**Rattus norvegicus Wdr75, WD repeat domain 75**

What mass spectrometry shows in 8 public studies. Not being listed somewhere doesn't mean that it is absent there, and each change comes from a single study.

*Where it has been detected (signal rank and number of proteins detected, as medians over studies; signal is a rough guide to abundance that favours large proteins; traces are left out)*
heart primordium | #1800 of 7200 (1 study)
R28 cells | #2100 of 4200 (1 study)
INS-1 cells | #2300 of 5000 (1 study)
primitive heart tube | #2900 of 7100 (1 study)
bone marrow mesenchymal stromal cells | #4500 of 7300 (1 study)

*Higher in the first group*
bile acid diet (1% w/w, 10 days) vs control diet, in colonic epithelial cells isolated from male Wistar Munich rats: 1.4× (n=5)
1 day of differentiation vs undifferentiated myoblasts, in membrane-enriched fraction of rat L6 myoblast cell line differentiated into myotubes: 1.4× (n=3)
3 days of differentiation vs undifferentiated myoblasts, in membrane-enriched fraction of rat L6 myoblast cell line differentiated into myotubes: 1.8× (n=3)
7-day myotubes vs undifferentiated myoblasts, in membrane-enriched fraction of rat L6 myoblast cell line differentiated into myotubes: 2× (n=3)
3 h after oleic acid vs before treatment, in lung tissue of rats: 1.6× (n=3)

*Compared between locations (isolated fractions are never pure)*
nucleus vs total lysate, in Rattus norvegicus INS-1E cells: 4.2× higher (n=3)